== hcnB – Hydrogen cyanide synthase subunit HcnB in Pseudomonas aeruginosa ==

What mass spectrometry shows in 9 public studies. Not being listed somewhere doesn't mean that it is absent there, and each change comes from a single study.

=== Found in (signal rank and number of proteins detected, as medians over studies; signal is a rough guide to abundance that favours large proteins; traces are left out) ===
* cultured cells (Pseudomonas aeruginosa with Pseudomonas phage WCHPA-P1) — no. 970 of 3400 (1 study)
* cultured cells — no. 920 of 2800 (8 studies, middle half 530 to 1300)
* cultured cells (Pseudomonas aeruginosa with Pseudomonas phage phiKZ) — no. 2300 of 3300 (1 study)

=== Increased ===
* piperacillin (4 h) vs untreated 4 h control — Pseudomonas aeruginosa clinical isolate LESB58 grown in cation-adjusted Mueller-Hinton broth — 1.6-fold (n=4)

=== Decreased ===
* oxaborole-resistant mutant 5 vs wild type — Pseudomonas aeruginosa cultured in LB medium to early stationary phase — 1.9-fold (n=4)
* oxaborole-resistant mutant 7 vs wild type — Pseudomonas aeruginosa cultured in LB medium to early stationary phase — 1.9-fold (n=4)
* oxaborole-resistant mutant 10 vs wild type — Pseudomonas aeruginosa cultured in LB medium to early stationary phase — 1.9-fold (n=4)
* oxaborole-resistant mutant 11 vs wild type — Pseudomonas aeruginosa cultured in LB medium to early stationary phase — 3.7-fold (n=4)